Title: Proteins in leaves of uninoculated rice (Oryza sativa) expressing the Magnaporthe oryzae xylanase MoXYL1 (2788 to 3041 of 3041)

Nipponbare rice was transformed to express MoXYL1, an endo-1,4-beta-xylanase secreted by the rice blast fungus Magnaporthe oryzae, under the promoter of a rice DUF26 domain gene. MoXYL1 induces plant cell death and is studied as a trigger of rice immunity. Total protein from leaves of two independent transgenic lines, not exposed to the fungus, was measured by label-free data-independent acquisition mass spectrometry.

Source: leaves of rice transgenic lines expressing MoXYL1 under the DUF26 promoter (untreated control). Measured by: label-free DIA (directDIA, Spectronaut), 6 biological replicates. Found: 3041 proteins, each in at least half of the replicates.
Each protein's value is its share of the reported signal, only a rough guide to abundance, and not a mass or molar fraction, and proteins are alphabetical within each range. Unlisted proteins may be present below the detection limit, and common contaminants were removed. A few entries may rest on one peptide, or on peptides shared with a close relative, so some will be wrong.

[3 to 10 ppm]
symbol,protein
ABCG37,ABC transporter G family member 37
ACA3,"Calcium-transporting ATPase 3, plasma membrane-type"
AL1,"RAP domain-containing protein, chloroplastic"
ARD4,Acireductone dioxygenase 4
ARF4,Auxin response factor 4
BGLU14,Probable inactive beta-glucosidase 14
BZIP23/BZIP46/TRAB1,bZIP transcription factor 23
BZIP39,bZIP transcription factor 39
CAD8D,Probable cinnamyl alcohol dehydrogenase 8D
CIPK11/CIPK15/CIPK14,CBL-interacting protein kinase 11
CSLA1,Glucomannan 4-beta-mannosyltransferase 1
CSLE6,Cellulose synthase-like protein E6
CUTA1,"Protein CutA 1, chloroplastic"
CYL3,Cyclase-like protein 3
DER2,Derlin-2
DRB3,Double-stranded RNA-binding protein 3
EXLA2,Expansin-like A2
EXPA5,Expansin-A5
FH1,Formin-like protein 1
GL1-9,Very-long-chain aldehyde decarbonylase GL1-9
GNA1,Glucosamine 6-phosphate N-acetyltransferase 1
HMA9,Cation-transporting ATPase HMA5
HO1,"Heme oxygenase 1, chloroplastic"
HSP16.0,"16.0 kDa heat shock protein, peroxisomal"
ISA1,"Isoamylase 1, chloroplastic"
ISU1,Iron-sulfur cluster assembly protein 1
KIN7H,Kinesin-like protein KIN-7H
KINUB,Kinesin-like protein KIN-UB
LOC_Os03g02920,Peroxidase
LOC_Os03g03890,non-specific serine/threonine protein kinase
LOC_Os03g04520,"RNA recognition motif family protein, expressed"
LOC_Os03g04680,"Cytochrome P450 family protein, expressed"
LOC_Os03g05200,"DENN domain containing protein, expressed"
LOC_Os03g05870,"Fe-S metabolism associated domain containing protein, expressed"
LOC_Os03g08230,"Cation exchanger, putative, expressed"
LOC_Os03g09270,"Ubiquitin-specific protease 26, putative, expressed"
LOC_Os03g09880,"Membrane protein, putative, expressed"
LOC_Os03g11100,"Got1-like family protein, expressed"
LOC_Os03g11560,"Digalactosyldiacylglycerol synthase 2, chloroplastic"
LOC_Os03g11890,Expressed protein
LOC_Os03g13460,"Microtubule associated protein family protein, putative, expressed"
LOC_Os03g14540,UDP-glucuronate 4-epimerase
LOC_Os03g14860,"G-patch domain containing protein, expressed"
LOC_Os03g15040,"FAR1 family protein, expressed"
LOC_Os03g15390,Expressed protein
LOC_Os03g16000,Os03g0266700 protein
LOC_Os03g16130,"Protein kinase domain containing protein, expressed"
LOC_Os03g16350,"DNA-binding protein, putative, expressed"
LOC_Os03g16369,Os03g0270200 protein
LOC_Os03g16700,"Initiator-binding protein, putative, expressed"
LOC_Os03g17590,"HAD-superfamily subfamily IIA hydrolase, TIGR01456, CECR5 containing protein, expressed"
LOC_Os03g18440,Rab3 GTPase-activating protein catalytic subunit
LOC_Os03g18454,"Gamma interferon inducible lysosomal thiol reductase family protein, expressed"
LOC_Os03g18840,Os03g0300300 protein
LOC_Os03g20210,"Eukaryotic aspartyl protease family protein, expressed"
LOC_Os03g22540,"JmjC domain containing protein, expressed"
LOC_Os03g25480,"Cytochrome P450 family protein, expressed"
LOC_Os03g26229,"40S ribosomal protein S9, putative"
LOC_Os03g26460,Co-chaperone protein p23
LOC_Os03g26860,Os03g0385900 protein
LOC_Os03g27450,Os03g0392300 protein
LOC_Os03g28190,Dirigent protein
LOC_Os03g28990,"von Willebrand factor type A domain containing protein, expressed"
LOC_Os03g30030,"Retrotransposon, putative, centromere-specific"
LOC_Os03g32590,Os03g0441000 protein
LOC_Os03g39760,"Cytochrome P450 family protein, expressed"
LOC_Os03g40070,beta-aspartyl-peptidase
LOC_Os03g43990,"Transposon protein, putative, Mutator sub-class, expressed"
LOC_Os03g44560,Expressed protein
LOC_Os03g47550,Expressed protein
LOC_Os03g48430,"Oxidoreductase, 2OG-Fe oxygenase family protein, expressed"
LOC_Os03g49640,mitogen-activated protein kinase kinase kinase
LOC_Os03g50560,"RRM-containing protein, putative, expressed"
LOC_Os03g50810,non-specific serine/threonine protein kinase
LOC_Os03g50940,"Cytochrome c oxidase assembly protein ctaG, putative, expressed"
LOC_Os03g53280,"WD-40 repeat family protein, putative, expressed"
LOC_Os03g53890,Protein-lysine N-methyltransferase LOC_Os03g53890
LOC_Os03g55670,Expressed protein
LOC_Os03g57140,Expressed protein
LOC_Os03g58080,"Folate/biopterin transporter family protein, expressed"
LOC_Os03g58590,Splicing factor Cactin
LOC_Os03g59320,Expressed protein
LOC_Os03g60920,"Methylase family protein, expressed"
LOC_Os03g61730,"DnaJ domain containing protein, expressed"
LOC_Os03g62720,"3' exoribonuclease family, domain 1 containing protein, expressed"
LOC_Os03g63580,"Phosphoesterase family protein, putative, expressed"
LOC_Os03g64300,Os03g0860900 protein
LOC_Os09g27140,Mediator of RNA polymerase II transcription subunit 20
LOC_Os10g04180,"NB-ARC domain containing protein, expressed"
LOC_Os10g08026,"Lecithin:cholesterol acyltransferase family protein, expressed"
LOC_Os10g10190,"ATPase, histidine kinase, DNA gyrase B-, and HSP90-like domain containing protein, expressed"
LOC_Os10g11340,"Nitroreductase family protein, putative"
LOC_Os10g21670,Dehydration stress-induced protein
LOC_Os10g25040,"Red chlorophyll catabolite reductase family protein, expressed"
LOC_Os10g25200,Expressed protein
LOC_Os10g26670,Expressed protein
LOC_Os10g28370,chlorophyllase
LOC_Os10g31864,Midasin
LOC_Os10g33290,Os10g0471400 protein
LOC_Os10g33710,Exportin-4
LOC_Os10g36400,Expressed protein
LOC_Os10g36550,Expressed protein
LOC_Os10g37420,"Cytochrome b5, putative, expressed"
LOC_Os10g38850,"Amine oxidase, flavin-containing family protein, expressed"
LOC_Os10g38930,"Ornithine cyclodeaminase/mu-crystallin family protein, putative, expressed"
LOC_Os10g39760,Os10g0544500 protein
LOC_Os10g39910,Expressed protein
LOC_Os10g40020,"NAD dependent epimerase/dehydratase family protein, expressed"
LOC_Os10g40600,"Nitrate/chlorate transporter, putative, expressed"
LOC_Os10g41560,"C2 domain-containing protein, putative, expressed"
LOC_Os10g42940,"ADP-ribosylation factor, putative, expressed"
LOC_Os11g01170,Os11g0102600 protein
LOC_Os11g01190,Expressed protein
LOC_Os11g02100,peroxidase
LOC_Os11g04010,"Latex-abundant protein, putative, expressed"
LOC_Os11g04530,Sulfotransferase
LOC_Os11g04860,Glycosyltransferase
LOC_Os11g05700,ABC transporter C family member 13
LOC_Os11g06810,Expressed protein
LOC_Os11g07440,Alkaline/neutral invertase
LOC_Os11g09940,Expressed protein
LOC_Os11g10460,Peroxidase
LOC_Os11g12650,Os11g0234200 protein
LOC_Os11g14170,Similar to periplasmic serine proteinase
LOC_Os11g16390,Expressed protein
LOC_Os11g18947,RING-type E3 ubiquitin transferase
LOC_Os11g29700,Expressed protein
LOC_Os11g34850,"Maf family protein, putative, expressed"
LOC_Os11g34860,S-acyltransferase
LOC_Os11g37759,"Leucine Rich Repeat family protein, expressed"
LOC_Os11g40080,phosphatidate phosphatase
LOC_Os11g40200,Expressed protein
LOC_Os11g42770,NB-ARC domain containing protein
LOC_Os11g43320,"NB-ARC domain containing protein, expressed"
LOC_Os11g43390,Expressed protein
LOC_Os11g44790,EAP30 family protein
LOC_Os11g45750,"NB-ARC domain containing protein, expressed"
LOC_Os11g45790,"NB-ARC domain containing protein, expressed"
LOC_Os11g47110,Wall-associated protein kinase
LOC_Os12g02530,Os12g0117400 protein
LOC_Os12g06560,Expressed protein
LOC_Os12g12170,"Cytochrome b5-like Heme/Steroid binding domain containing protein, expressed"
LOC_Os12g12590,"NADP-dependent oxidoreductase P1, putative, expressed"
LOC_Os12g14699,Os12g0249900 protein
LOC_Os12g18374,"NB-ARC domain containing protein, expressed"
LOC_Os12g22620,"Endonuclease/Exonuclease/phosphatase family protein, expressed"
LOC_Os12g23320,"Retrotransposon protein, putative, Ty1-copia subclass"
LOC_Os12g24050,"Retrotransposon protein, putative, unclassified, expressed"
LOC_Os12g25630,Sulfite oxidase
LOC_Os12g37590,Prefoldin subunit 3
LOC_Os12g38140,Expressed protein
LOC_Os12g39340,"GDP-Man:Man(3)GlcNAc(2)-PP-Dol alpha-1,2-mannosyltransferase"
LOC_Os12g41620,Os12g0609800 protein
LOC_Os12g44160,"HI0933-like protein, expressed"
MFT1,Protein MOTHER of FT and TFL1 homolog 1
MHX1,Magnesium/proton exchanger 1
MRS2-B,Magnesium transporter MRS2-B
NEK5/NEK4,Serine/threonine-protein kinase Nek5
Os01g0168200,Thioredoxin H4-1
Os01g0803200,Cysteine proteinase inhibitor 1
Os01g0939600,"Probable glycerol-3-phosphate dehydrogenase [NAD(+)] 1, cytosolic"
Os01g0970600,"DEAD-box ATP-dependent RNA helicase 58, chloroplastic"
Os02g0190300,Putative multidrug resistance protein
Os02g0512300,RNA pseudouridine synthase 7
Os02g0520750,Probable glucuronosyltransferase Os02g0520750
Os02g0755200,Lysine-specific histone demethylase 1 homolog 1
Os04g0560300,Lysine-specific histone demethylase 1 homolog 3
Os04g0602400,"Maltose excess protein 1-like, chloroplastic"
Os04g0663200,Zinc finger CCCH domain-containing protein 30
Os06g0652300,Putative GDP-L-fucose synthase 2
Os07g0229800,"Glycerol-3-phosphate dehydrogenase [NAD(+)], chloroplastic"
Os07g0548300,"Pentatricopeptide repeat-containing protein CRP1 homolog, chloroplastic"
Os07g0568300,Zinc finger CCCH domain-containing protein 50
Os08g0127700,Pre-mRNA-splicing factor SLU7
Os09g0520200,Probable 1-acylglycerol-3-phosphate O-acyltransferase
Os11g0544500,"GDT1-like protein 2, chloroplastic"
Os12g0145700,"Pyruvate kinase 2, cytosolic"
Os12g0163300,Deoxyhypusine hydroxylase-A
OS9,Protein OS-9 homolog
PBC1,Proteasome subunit beta type-3
PCF2,Transcription factor PCF2
PDC1,Pyruvate decarboxylase 1
PDIL1-5,Protein disulfide isomerase-like 1-5
PNG1,Peptide-N(4)-(N-acetyl-beta-glucosaminyl)asparagine amidase
PRMT10,Protein arginine N-methyltransferase PRMT10
RPL3,Large ribosomal subunit protein uL3
RR21,Two-component response regulator ORR21
SGS3,Protein SUPPRESSOR OF GENE SILENCING 3 homolog
SIT2,L-type lectin-domain containing receptor kinase SIT2
STS1,Transmembrane and coiled-coil domain-containing protein STS1
TRX-X,"Thioredoxin X, chloroplastic"
UBP26,Ubiquitin carboxyl-terminal hydrolase 26
VIT1,Vacuolar iron transporter 1
WNK1,Probable serine/threonine-protein kinase WNK1
WNK7/WNK8,Probable serine/threonine-protein kinase WNK7
XIAO,Probable inactive leucine-rich repeat receptor kinase XIAO
XOAT12/XOAT13,Xylan O-acetyltransferase 12

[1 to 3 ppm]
gene,description
ALD1,Aminotransferase ALD1 homolog
BOP1,Ribosome biogenesis protein BOP1 homolog
LIG4,Putative DNA ligase 4
LOC_Os03g02514,"Hydrolase, alpha/beta fold family protein, expressed"
LOC_Os03g09280,"Chitin-inducible gibberellin-responsive protein 2, putative, expressed"
LOC_Os03g12730,non-specific serine/threonine protein kinase
LOC_Os03g17050,Expressed protein
LOC_Os03g18380,E1 ubiquitin-activating enzyme
LOC_Os03g21370,Expressed protein
LOC_Os03g22210,Expressed protein
LOC_Os03g22490,"Heavy metal-associated domain containing protein, expressed"
LOC_Os03g24180,"Pleckstriny domain-containing protein, putative, expressed"
LOC_Os03g25380,"Pentatricopeptide, putative, expressed"
LOC_Os03g25400,Protein-serine/threonine kinase
LOC_Os03g27950,Os03g0397300 protein
LOC_Os03g45400,"Antitermination NusB domain-containing protein, putative, expressed"
LOC_Os03g47940,"GDSL-like Lipase/Acylhydrolase family protein, expressed"
LOC_Os03g48050,Os03g0685100 protein
LOC_Os03g48320,"NB-ARC domain containing protein, expressed"
LOC_Os03g50120,Os03g0708900 protein
LOC_Os03g61140,Expressed protein
LOC_Os10g22570,"Cellulase containing protein, expressed"
LOC_Os10g26660,Expressed protein
LOC_Os10g30860,Expressed protein
LOC_Os10g38540,Glutathione S-transferase
LOC_Os11g09140,Probable magnesium transporter
LOC_Os11g29030,"Disease resistance protein RPM1, putative"
LOC_Os11g42040,"NB-ARC domain containing protein, expressed"
LOC_Os11g44640,"Retrotransposon protein, putative, Ty3-gypsy subclass"
LOC_Os11g47130,Expressed protein
LOC_Os12g04030,"HEAT repeat family protein, expressed"
LOC_Os12g11130,"Retrotransposon protein, putative, unclassified"
LOC_Os12g25200,Chloride channel protein
LOC_Os12g37320,"Lipoxygenase 2.1, chloroplast, putative"
LOC_Os12g40190,"Extra-large guanine nucleotide binding protein, putative, expressed"
LOC_Os12g43490,"Alpha-amylase/trypsin inhibitor, putative, expressed"
MADS23,MADS-box transcription factor 23
MPK11,Mitogen-activated protein kinase 11
NHO1,Transcription factor NIGTH1
NRAMP2,Metal transporter Nramp2
Os01g0933500,Flowering-promoting factor 1-like protein 2
Os03g0625900,U3 snoRNP-associated protein-like YAOH
Os04g0576800/Os07g0493400,Polyprenal reductase 1
Os05g0163100,PHD finger protein ALFIN-LIKE 1
PARP1,Poly [ADP-ribose] polymerase 1
SKP20,SKP1-like protein 20

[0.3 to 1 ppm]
symbol,protein
COPZ2,Coatomer subunit zeta-2
DCL2A,Endoribonuclease Dicer homolog 2a
LOC_Os11g11210,"ATP-dependent protease La, putative"
LOC_Os11g11580,"NB-ARC domain containing protein, expressed"
LOC_Os12g01930,Expressed protein
LOC_Os12g29280,"NB-ARC domain containing protein, expressed"
LOC_Os12g29950,"Nodulin family protein, putative, expressed"
MAN1,"Mannan endo-1,4-beta-mannosidase 1"
Os07g0604000,Probable 6-phosphogluconolactonase 2

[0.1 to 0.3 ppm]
gene,description
LOC_Os03g18630,non-specific serine/threonine protein kinase
LOC_Os11g38250,Expressed protein